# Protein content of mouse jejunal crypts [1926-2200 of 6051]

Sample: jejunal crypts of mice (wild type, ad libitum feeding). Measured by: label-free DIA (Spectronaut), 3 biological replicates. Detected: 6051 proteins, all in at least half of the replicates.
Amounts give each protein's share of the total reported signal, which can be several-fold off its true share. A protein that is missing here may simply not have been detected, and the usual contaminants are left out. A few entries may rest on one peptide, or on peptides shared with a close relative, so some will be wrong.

1926. Cstb (Cystatin-B) [Q62426]	80 ppm
1927. Rbm22 (Pre-mRNA-splicing factor RBM22) [Q8BHS3]	80 ppm
1928. Cyfip1 (Cytoplasmic FMR1-interacting protein 1) [Q7TMB8]	80 ppm
1929. Dars2 (Aspartate--tRNA ligase, mitochondrial) [Q8BIP0]	80 ppm
1930. Rybp (RING1 and YY1-binding protein) [Q8CCI5]	79 ppm
1931. Rhot2 (Mitochondrial Rho GTPase 2) [Q8JZN7]	79 ppm
1932. Naxe (NAD(P)H-hydrate epimerase) [Q8K4Z3]	79 ppm
1933. Ehbp1 (EH domain-binding protein 1) [Q69ZW3]	79 ppm
1934. Tomm40 (Mitochondrial import receptor subunit TOM40 homolog) [Q9QYA2]	79 ppm
1935. Itga3 (Integrin alpha-3) [Q62470]	79 ppm
1936. Gfm2 (Ribosome-releasing factor 2, mitochondrial) [Q8R2Q4]	79 ppm
1937. Sts (Steryl-sulfatase) [P50427]	79 ppm
1938. Ago2 (Protein argonaute-2) [Q8CJG0]	79 ppm
1939. Gne (Bifunctional UDP-N-acetylglucosamine 2-epimerase/N-acetylmannosamine kinase) [Q91WG8]	79 ppm
1940. Fam221a (Protein FAM221A) [Q8C790]	79 ppm
1941. Nln (Neurolysin, mitochondrial) [Q91YP2]	79 ppm
1942. Dync1i2 (Cytoplasmic dynein 1 intermediate chain 2) [O88487]	79 ppm
1943. Rab21 (Ras-related protein Rab-21) [P35282]	79 ppm
1944. Emc7 (Endoplasmic reticulum membrane protein complex subunit 7) [Q9EP72]	79 ppm
1945. Ephx2 (Bifunctional epoxide hydrolase 2) [P34914]	79 ppm
1946. Eml2 (Echinoderm microtubule-associated protein-like 2) [Q7TNG5]	79 ppm
1947. Grb2 (Growth factor receptor-bound protein 2) [Q60631]	79 ppm
1948. Ca9 (Carbonic anhydrase 9) [Q8VHB5]	78 ppm
1949. Hmgn5 (High mobility group nucleosome-binding domain-containing protein 5) [Q9JL35]	78 ppm
1950. Ncor2 (Nuclear receptor corepressor 2) [Q9WU42]	78 ppm
1951. Arl6ip5 (PRA1 family protein 3) [Q8R5J9]	78 ppm
1952. Exosc1 (Exosome complex component CSL4) [Q9DAA6]	78 ppm
1953. Asl (Argininosuccinate lyase) [Q91YI0]	78 ppm
1954. Septin11 (Septin-11) [Q8C1B7]	78 ppm
1955. Abhd14b (Putative protein-lysine deacylase ABHD14B) [Q8VCR7]	78 ppm
1956. Zc3h11a (Zinc finger CCCH domain-containing protein 11A) [Q6NZF1]	78 ppm
1957. Qdpr (Dihydropteridine reductase) [Q8BVI4]	78 ppm
1958. Med14 (Mediator of RNA polymerase II transcription subunit 14) [A2ABV5]	78 ppm
1959. Sec23a (Protein transport protein Sec23A) [Q01405]	78 ppm
1960. Tox4 (TOX high mobility group box family member 4) [Q8BU11]	78 ppm
1961. Gtf3c5 (General transcription factor 3C polypeptide 5) [Q8R2T8]	78 ppm
1962. Ppp2ca (Serine/threonine-protein phosphatase 2A catalytic subunit alpha isoform) [P63330]	78 ppm
1963. Ufsp2 (Ufm1-specific protease 2) [Q99K23]	78 ppm
1964. Ubxn1 (UBX domain-containing protein 1) [Q922Y1]	78 ppm
1965. Acp5 (Tartrate-resistant acid phosphatase type 5) [Q05117]	78 ppm
1966. Ap1g1 (AP-1 complex subunit gamma-1) [P22892]	78 ppm
1967. Msh6 (DNA mismatch repair protein Msh6) [P54276]	77 ppm
1968. Pkp3 (Plakophilin-3) [Q9QY23]	77 ppm
1969. Hkdc1 (Hexokinase HKDC1) [Q91W97]	77 ppm
1970. Slc39a7 (Zinc transporter SLC39A7) [Q31125]	77 ppm
1971. Smg5 (Nonsense-mediated mRNA decay factor SMG5) [Q6ZPY2]	77 ppm
1972. Gcat (2-amino-3-ketobutyrate coenzyme A ligase, mitochondrial) [O88986]	77 ppm
1973. Alox5ap (Arachidonate 5-lipoxygenase-activating protein) [P30355]	77 ppm
1974. Arglu1 (Arginine and glutamate-rich protein 1) [Q3UL36]	77 ppm
1975. Itga2 (Integrin alpha-2) [Q62469]	77 ppm
1976. Iah1 (Isoamyl acetate-hydrolyzing esterase 1 homolog) [Q9DB29]	77 ppm
1977. Copz2 (Coatomer subunit zeta-2) [Q9JHH9]	77 ppm
1978. Lyz1 (Lysozyme C-1) [P17897]	77 ppm
1979. Cbr4 (3-oxoacyl-[acyl-carrier-protein] reductase) [Q91VT4]	77 ppm
1980. Vkorc1l1 (Vitamin K epoxide reductase complex subunit 1-like protein 1) [Q6TEK5]	77 ppm
1981. Ctbp2 (C-terminal-binding protein 2) [P56546]	77 ppm
1982. Irgm1 (Immunity-related GTPase family M protein 1) [Q60766]	77 ppm
1983. Ranbp3 (Ran-binding protein 3) [Q9CT10]	77 ppm
1984. Dguok (Deoxyguanosine kinase, mitochondrial) [Q9QX60]	77 ppm
1985. Mrps17 (Small ribosomal subunit protein uS17m) [Q9CQE3]	77 ppm
1986. Cops3 (COP9 signalosome complex subunit 3) [O88543]	77 ppm
1987. Prap1 (Proline-rich acidic protein 1) [Q80XD8]	76 ppm
1988. Ephx1 (Epoxide hydrolase 1) [Q9D379]	76 ppm
1989. Psmd11 (26S proteasome non-ATPase regulatory subunit 11) [Q8BG32]	76 ppm
1990. Igf2bp2 (Insulin-like growth factor 2 mRNA-binding protein 2) [Q5SF07]	76 ppm
1991. Sfn (14-3-3 protein sigma) [O70456]	76 ppm
1992. Prpf4 (U4/U6 small nuclear ribonucleoprotein Prp4) [Q9DAW6]	76 ppm
1993. Coa7 (Cytochrome c oxidase assembly factor 7) [Q921H9]	76 ppm
1994. Arpp19 (cAMP-regulated phosphoprotein 19) [P56212]	76 ppm
1995. Aurkaip1 (Small ribosomal subunit protein mS38) [Q9DCJ7]	76 ppm
1996. Adnp (Activity-dependent neuroprotector homeobox protein) [Q9Z103]	76 ppm
1997. Cnnm4 (Metal transporter CNNM4) [Q69ZF7]	76 ppm
1998. Pitpna (Phosphatidylinositol transfer protein alpha isoform) [P53810]	76 ppm
1999. Nipsnap3b (Protein NipSnap homolog 3B) [Q9CQE1]	76 ppm
2000. Hmbs (Porphobilinogen deaminase) [P22907]	75 ppm
2001. Tmem43 (Transmembrane protein 43) [Q9DBS1]	75 ppm
2002. Elmo1 (Engulfment and cell motility protein 1) [Q8BPU7]	75 ppm
2003. Myo5b (Unconventional myosin-Vb) [P21271]	75 ppm
2004. Mrps10 (Small ribosomal subunit protein uS10m) [Q80ZK0]	75 ppm
2005. Nup43 (Nucleoporin Nup43) [P59235]	75 ppm
2006. Hypk (Huntingtin-interacting protein K) [Q9CR41]	75 ppm
2007. Exosc8 (Exosome complex component RRP43) [Q9D753]	75 ppm
2008. Mrpl52 (Large ribosomal subunit protein mL52) [Q9D0Y8]	75 ppm
2009. Skp1 (S-phase kinase-associated protein 1) [Q9WTX5]	75 ppm
2010. Tor1aip2 (Torsin-1A-interacting protein 2) [Q8BYU6]	75 ppm
2011. Casp6 (Caspase-6) [O08738]	75 ppm
2012. Nadsyn1 (Glutamine-dependent NAD(+) synthetase) [Q711T7]	75 ppm
2013. Sart3 (Spliceosome associated factor 3, U4/U6 recycling protein) [Q9JLI8]	75 ppm
2014. Dnah3 (Dynein axonemal heavy chain 3) [Q8BW94]	75 ppm
2015. Tspan13 (Tetraspanin-13) [Q9D8C2]	75 ppm
2016. Abcb7 (Iron-sulfur clusters transporter ABCB7, mitochondrial) [Q61102]	75 ppm
2017. Dync1li2 (Cytoplasmic dynein 1 light intermediate chain 2) [Q6PDL0]	75 ppm
2018. Utp14a (U3 small nucleolar RNA-associated protein 14 homolog A) [Q640M1]	74 ppm
2019. Snrnp27 (U4/U6.U5 small nuclear ribonucleoprotein 27 kDa protein) [Q8K194]	74 ppm
2020. Rabep2 (Rab GTPase-binding effector protein 2) [Q91WG2]	74 ppm
2021. Src (Proto-oncogene tyrosine-protein kinase Src) [P05480]	74 ppm
2022. Hspa4l (Heat shock 70 kDa protein 4L) [P48722]	74 ppm
2023. Rfc2 (Replication factor C subunit 2) [Q9WUK4]	74 ppm
2024. Smarcb1 (SWI/SNF-related matrix-associated actin-dependent regulator of chromatin subfamily B member 1) [Q9Z0H3]	74 ppm
2025. Dpyd (Dihydropyrimidine dehydrogenase [NADP(+)]) [Q8CHR6]	74 ppm
2026. Pld1 (Phospholipase D1) [Q9Z280]	74 ppm
2027. Tm9sf1 (Transmembrane 9 superfamily member 1) [Q9DBU0]	74 ppm
2028. Rrm1 (Ribonucleoside-diphosphate reductase large subunit) [P07742]	74 ppm
2029. Ube2j1 (Ubiquitin-conjugating enzyme E2 J1) [Q9JJZ4]	74 ppm
2030. Rae1 (mRNA export factor) [Q8C570]	74 ppm
2031. Pes1 (Pescadillo homolog) [Q9EQ61]	74 ppm
2032. Pex12 (Peroxisome assembly protein 12) [Q8VC48]	74 ppm
2033. Pak4 (Serine/threonine-protein kinase PAK 4) [Q8BTW9]	74 ppm
2034. Gyg1 (Glycogenin-1) [Q9R062]	74 ppm
2035. Akt1s1 (Proline-rich AKT1 substrate 1) [Q9D1F4]	74 ppm
2036. Acsm3 (Acyl-coenzyme A synthetase ACSM3, mitochondrial) [Q3UNX5]	74 ppm
2037. Naa15 (N-alpha-acetyltransferase 15, NatA auxiliary subunit) [Q80UM3]	74 ppm
2038. Chd7 (Chromodomain-helicase-DNA-binding protein 7) [A2AJK6]	74 ppm
2039. Ehd1 (EH domain-containing protein 1) [Q9WVK4]	74 ppm
2040. Farp1 (FERM, ARHGEF and pleckstrin domain-containing protein 1) [F8VPU2]	74 ppm
2041. Zcchc8 (Zinc finger CCHC domain-containing protein 8) [Q9CYA6]	74 ppm
2042. Eci2 (Enoyl-CoA delta isomerase 2) [Q9WUR2]	74 ppm
2043. Capza2 (F-actin-capping protein subunit alpha-2) [P47754]	74 ppm
2044. Acsf2 (Medium-chain acyl-CoA ligase ACSF2, mitochondrial) [Q8VCW8]	73 ppm
2045. Hccs (Holocytochrome c-type synthase) [P53702]	73 ppm
2046. Ogt (UDP-N-acetylglucosamine--peptide N-acetylglucosaminyltransferase 110 kDa subunit) [Q8CGY8]	73 ppm
2047. Sgpl1 (Sphingosine-1-phosphate lyase 1) [Q8R0X7]	73 ppm
2048. Mycbp (c-Myc-binding protein) [Q9EQS3]	73 ppm
2049. Eno2 (Gamma-enolase) [P17183]	73 ppm
2050. Spint1 (Kunitz-type protease inhibitor 1) [Q9R097]	73 ppm
2051. Zfpl1 (Zinc finger protein-like 1) [Q9DB43]	73 ppm
2052. Rdh13 (Retinol dehydrogenase 13) [Q8CEE7]	73 ppm
2053. Usp9x (Ubiquitin carboxyl-terminal hydrolase 9X) [P70398]	73 ppm
2054. Dynlrb1 (Dynein light chain roadblock-type 1) [P62627]	73 ppm
2055. Aars1 (Alanine--tRNA ligase, cytoplasmic) [Q8BGQ7]	73 ppm
2056. Dnajc19 (Mitochondrial import inner membrane translocase subunit TIM14) [Q9CQV7]	73 ppm
2057. Cwh43 (PGAP2-interacting protein) [Q91YL7]	73 ppm
2058. Atp6v1a (V-type proton ATPase catalytic subunit A) [P50516]	73 ppm
2059. Elovl1 (Very long chain fatty acid elongase 1) [Q9JLJ5]	73 ppm
2060. Pdcd11 (Protein RRP5 homolog) [Q6NS46]	73 ppm
2061. Golga2 (Golgin subfamily A member 2) [Q921M4]	73 ppm
2062. Prxl2a (Peroxiredoxin-like 2A) [Q9CYH2]	73 ppm
2063. Niban2 (Protein Niban 2) [Q8R1F1]	73 ppm
2064. Mgat1 (Alpha-1,3-mannosyl-glycoprotein 2-beta-N-acetylglucosaminyltransferase) [P27808]	73 ppm
2065. Hnrnpll (Heterogeneous nuclear ribonucleoprotein L-like) [Q921F4]	73 ppm
2066. Pcbd1 (Pterin-4-alpha-carbinolamine dehydratase) [P61458]	73 ppm
2067. Ppcs (Phosphopantothenate--cysteine ligase) [Q8VDG5]	73 ppm
2068. Atl2 (Atlastin-2) [Q6PA06]	72 ppm
2069. Tmprss4 (Transmembrane protease serine 4) [Q8VCA5]	72 ppm
2070. Ccdc47 (PAT complex subunit CCDC47) [Q9D024]	72 ppm
2071. Lrrc40 (Leucine-rich repeat-containing protein 40) [Q9CRC8]	72 ppm
2072. Nufip2 (FMR1-interacting protein NUFIP2) [Q5F2E7]	72 ppm
2073. Nup155 (Nuclear pore complex protein Nup155) [Q99P88]	72 ppm
2074. Aven (Cell death regulator Aven) [Q9D9K3]	72 ppm
2075. Lims1 (LIM and senescent cell antigen-like-containing domain protein 1) [Q99JW4]	72 ppm
2076. Cuta (Protein CutA) [Q9CQ89]	72 ppm
2077. Anapc1 (Anaphase-promoting complex subunit 1) [P53995]	72 ppm
2078. Srp19 (Signal recognition particle 19 kDa protein) [Q9D7A6]	72 ppm
2079. Pin4 (Peptidyl-prolyl cis-trans isomerase NIMA-interacting 4) [Q9CWW6]	72 ppm
2080. Stxbp3 (Syntaxin-binding protein 3) [Q60770]	72 ppm
2081. Psmb9 (Proteasome subunit beta type-9) [P28076]	72 ppm
2082. Dnajc9 (DnaJ homolog subfamily C member 9) [Q91WN1]	72 ppm
2083. Slc1a5 (Neutral amino acid transporter B(0)) [P51912]	72 ppm
2084. Flot1 (Flotillin-1) [O08917]	72 ppm
2085. Drg2 (Developmentally-regulated GTP-binding protein 2) [Q9QXB9]	72 ppm
2086. Atp6v1h (V-type proton ATPase subunit H) [Q8BVE3]	71 ppm
2087. Hagh (Hydroxyacylglutathione hydrolase, mitochondrial) [Q99KB8]	71 ppm
2088. Ppp1r12a (Protein phosphatase 1 regulatory subunit 12A) [Q9DBR7]	71 ppm
2089. Scamp1 (Secretory carrier-associated membrane protein 1) [Q8K021]	71 ppm
2090. Hid1 (Protein HID1) [Q8R1F6]	71 ppm
2091. Stx8 (Syntaxin-8) [O88983]	71 ppm
2092. Clpb (Mitochondrial disaggregase) [Q60649]	71 ppm
2093. Fkbp5 (Peptidyl-prolyl cis-trans isomerase FKBP5) [Q64378]	71 ppm
2094. Arpc3 (Actin-related protein 2/3 complex subunit 3) [Q9JM76]	71 ppm
2095. Flii (Protein flightless-1 homolog) [Q9JJ28]	71 ppm
2096. Rhbdd1 (Rhomboid-related protein 4) [Q8BHC7]	71 ppm
2097. Smpd2 (Sphingomyelin phosphodiesterase 2) [O70572]	71 ppm
2098. Ostf1 (Osteoclast-stimulating factor 1) [Q62422]	71 ppm
2099. Tnfrsf26 (Tumor necrosis factor receptor superfamily member 26) [P83626]	71 ppm
2100. Rab1b (Ras-related protein Rab-1B) [Q9D1G1]	71 ppm
2101. Myo5a (Unconventional myosin-Va) [Q99104]	71 ppm
2102. Cyp3a13 (Cytochrome P450 3A13) [Q64464]	71 ppm
2103. Mrpl28 (Large ribosomal subunit protein bL28m) [Q9D1B9]	71 ppm
2104. Chd8 (Chromodomain-helicase-DNA-binding protein 8) [Q09XV5]	71 ppm
2105. Csnk2a2 (Casein kinase II subunit alpha') [O54833]	71 ppm
2106. Pex19 (Peroxisomal biogenesis factor 19) [Q8VCI5]	71 ppm
2107. Pde12 (2',5'-phosphodiesterase 12) [Q3TIU4]	71 ppm
2108. Rap1a (Ras-related protein Rap-1A) [P62835]	71 ppm
2109. Mmgt1 (ER membrane protein complex subunit 5) [Q8K273]	71 ppm
2110. Mgat2 (Alpha-1,6-mannosyl-glycoprotein 2-beta-N-acetylglucosaminyltransferase) [Q921V5]	71 ppm
2111. Ndufs8 (NADH dehydrogenase [ubiquinone] iron-sulfur protein 8, mitochondrial) [Q8K3J1]	71 ppm
2112. Brd4 (Bromodomain-containing protein 4) [Q9ESU6]	71 ppm
2113. Ubxn4 (UBX domain-containing protein 4) [Q8VCH8]	70 ppm
2114. Heph (Hephaestin) [Q9Z0Z4]	70 ppm
2115. Dmac1 (Distal membrane-arm assembly complex protein 1) [Q9CQ00]	70 ppm
2116. Ahctf1 (Protein ELYS) [Q8CJF7]	70 ppm
2117. Xpo5 (Exportin-5) [Q924C1]	70 ppm
2118. Atp2b1 (Plasma membrane calcium-transporting ATPase 1) [G5E829]	70 ppm
2119. Rdh7 (Retinol dehydrogenase 7) [O88451]	70 ppm
2120. Ctnnbl1 (Beta-catenin-like protein 1) [Q9CWL8]	70 ppm
2121. Otub1 (Ubiquitin thioesterase OTUB1) [Q7TQI3]	70 ppm
2122. Ggh (Gamma-glutamyl hydrolase) [Q9Z0L8]	70 ppm
2123. Chordc1 (Cysteine and histidine-rich domain-containing protein 1) [Q9D1P4]	70 ppm
2124. Acss1 (Acetyl-coenzyme A synthetase 2-like, mitochondrial) [Q99NB1]	70 ppm
2125. Nfs1 (Cysteine desulfurase) [Q9Z1J3]	70 ppm
2126. Anxa6 (Annexin A6) [P14824]	70 ppm
2127. G3bp2 (Ras GTPase-activating protein-binding protein 2) [P97379]	70 ppm
2128. Ago1 (Protein argonaute-1) [Q8CJG1]	70 ppm
2129. Ndufa3 (NADH dehydrogenase [ubiquinone] 1 alpha subcomplex subunit 3) [Q9CQ91]	70 ppm
2130. Mrps14 (Small ribosomal subunit protein uS14m) [Q9CR88]	70 ppm
2131. Rrp9 (U3 small nucleolar RNA-interacting protein 2) [Q91WM3]	70 ppm
2132. Coro7 (Coronin-7) [Q9D2V7]	70 ppm
2133. Ndufaf7 (Protein arginine methyltransferase NDUFAF7, mitochondrial) [Q9CWG8]	70 ppm
2134. Epb41 (Protein 4.1) [P48193]	70 ppm
2135. Mtx2 (Metaxin-2) [O88441]	70 ppm
2136. Gzmb (Granzyme B(G,H)) [P04187]	70 ppm
2137. Pgam5 (Serine/threonine-protein phosphatase PGAM5, mitochondrial) [Q8BX10]	70 ppm
2138. Pcyt2 (Ethanolamine-phosphate cytidylyltransferase) [Q922E4]	69 ppm
2139. Cnpy3 (Protein canopy homolog 3) [Q9DAU1]	69 ppm
2140. Apoa4 (Apolipoprotein A-IV) [P06728]	69 ppm
2141. Lpp (Lipoma-preferred partner homolog) [Q8BFW7]	69 ppm
2142. Prmt5 (Protein arginine N-methyltransferase 5) [Q8CIG8]	69 ppm
2143. Zpr1 (Zinc finger protein ZPR1) [Q62384]	69 ppm
2144. Otud6b (Deubiquitinase OTUD6B) [Q8K2H2]	69 ppm
2145. Nip7 (60S ribosome subunit biogenesis protein NIP7 homolog) [Q9CXK8]	69 ppm
2146. Slc12a7 (Solute carrier family 12 member 7) [Q9WVL3]	69 ppm
2147. Idi1 (Isopentenyl-diphosphate Delta-isomerase 1) [P58044]	69 ppm
2148. Chmp3 (Charged multivesicular body protein 3) [Q9CQ10]	69 ppm
2149. Tomm6 (Mitochondrial import receptor subunit TOM6 homolog) [Q9CQN3]	68 ppm
2150. Pkp4 (Plakophilin-4) [Q68FH0]	68 ppm
2151. Mesd (LRP chaperone MESD) [Q9ERE7]	68 ppm
2152. Grwd1 (Glutamate-rich WD repeat-containing protein 1) [Q810D6]	68 ppm
2153. Gstt2 (Glutathione S-transferase theta-2) [Q61133]	68 ppm
2154. Nup214 (Nuclear pore complex protein Nup214) [Q80U93]	68 ppm
2155. Acsf3 (Malonate--CoA ligase ACSF3, mitochondrial) [Q3URE1]	68 ppm
2156. Heatr5b (HEAT repeat-containing protein 5B) [Q8C547]	68 ppm
2157. Fabp5 (Fatty acid-binding protein 5) [Q05816]	68 ppm
2158. Nepro (Nucleolus and neural progenitor protein) [Q8R2U2]	68 ppm
2159. Gm2a (Ganglioside GM2 activator) [Q60648]	68 ppm
2160. Supt4h1a/Supt4h1b (Transcription elongation factor SPT4-A) [P63271]	68 ppm
2161. Gpr89 (Golgi pH regulator) [Q8BS95]	68 ppm
2162. Sdhd (Succinate dehydrogenase [ubiquinone] cytochrome b small subunit, mitochondrial) [Q9CXV1]	68 ppm
2163. Ppih (Peptidyl-prolyl cis-trans isomerase H) [Q9D868]	68 ppm
2164. Csnk2b (Casein kinase II subunit beta) [P67871]	68 ppm
2165. Sephs1 (Selenide, water dikinase 1) [Q8BH69]	68 ppm
2166. FRRS1 (Ferric-chelate reductase 1) [Q8K385]	67 ppm
2167. Tsn (Translin) [Q62348]	67 ppm
2168. Fahd1 (Oxaloacetate tautomerase FAHD1, mitochondrial) [Q8R0F8]	67 ppm
2169. B3gnt3 (N-acetyllactosaminide beta-1,3-N-acetylglucosaminyltransferase 3) [Q5JCS9]	67 ppm
2170. Aldoc (Fructose-bisphosphate aldolase C) [P05063]	67 ppm
2171. Csk (Tyrosine-protein kinase CSK) [P41241]	67 ppm
2172. Mrpl48 (Large ribosomal subunit protein mL48) [Q8JZS9]	67 ppm
2173. Bola3 (BolA-like protein 3) [Q8CEI1]	67 ppm
2174. Cd38 (ADP-ribosyl cyclase/cyclic ADP-ribose hydrolase 1) [P56528]	67 ppm
2175. Isca2 (Iron-sulfur cluster assembly 2 homolog, mitochondrial) [Q9DCB8]	67 ppm
2176. Yipf5 (Protein YIPF5) [Q9EQQ2]	67 ppm
2177. Eif2b2 (Translation initiation factor eIF2B subunit beta) [Q99LD9]	67 ppm
2178. Fut8 (Alpha-(1,6)-fucosyltransferase) [Q9WTS2]	67 ppm
2179. Ptcd2 (Pentatricopeptide repeat-containing protein 2, mitochondrial) [Q8R3K3]	67 ppm
2180. Slc25a24 (Mitochondrial adenyl nucleotide antiporter SLC25A24) [Q8BMD8]	67 ppm
2181. Ppie (Peptidyl-prolyl cis-trans isomerase E) [Q9QZH3]	67 ppm
2182. Nploc4 (Nuclear protein localization protein 4 homolog) [P60670]	67 ppm
2183. Nup160 (Nuclear pore complex protein Nup160) [Q9Z0W3]	67 ppm
2184. Ubac2 (Ubiquitin-associated domain-containing protein 2) [Q8R1K1]	67 ppm
2185. Prkag1 (5'-AMP-activated protein kinase subunit gamma-1) [O54950]	67 ppm
2186. Slit1 (Slit homolog 1 protein) [Q80TR4]	66 ppm
2187. Abcg2 (Broad substrate specificity ATP-binding cassette transporter ABCG2) [Q7TMS5]	66 ppm
2188. Usp7 (Ubiquitin carboxyl-terminal hydrolase 7) [Q6A4J8]	66 ppm
2189. Pdcl3 (Phosducin-like protein 3) [Q8BVF2]	66 ppm
2190. Frmd4b (FERM domain-containing protein 4B) [Q920B0]	66 ppm
2191. Alcam (CD166 antigen) [Q61490]	66 ppm
2192. Pspc1 (Paraspeckle component 1) [Q8R326]	66 ppm
2193. Dnajc7 (DnaJ homolog subfamily C member 7) [Q9QYI3]	66 ppm
2194. Psme3 (Proteasome activator complex subunit 3) [P61290]	66 ppm
2195. Deptor (DEP domain-containing mTOR-interacting protein) [Q570Y9]	66 ppm
2196. Bax (Apoptosis regulator BAX) [Q07813]	66 ppm
2197. Slc25a11 (Mitochondrial 2-oxoglutarate/malate carrier protein) [Q9CR62]	66 ppm
2198. Serpinc1 (Antithrombin-III) [P32261]	66 ppm
2199. Slc33a1 (Acetyl-coenzyme A transporter 1) [Q99J27]	66 ppm
2200. Gtf2b (Transcription initiation factor IIB) [P62915]	66 ppm